Danio rerio si:ch73-12o23.1 Uncharacterized protein

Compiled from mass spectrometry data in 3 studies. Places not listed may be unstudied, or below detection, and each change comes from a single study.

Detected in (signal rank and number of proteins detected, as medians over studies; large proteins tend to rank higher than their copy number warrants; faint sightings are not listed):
- atrium [#2900 of 5300 (1 study)]
- embryo [#3500 of 7700 (1 study)]
- ventricle [#2900 of 5000 (1 study)]
- larva [#3200 of 6000 (1 study)]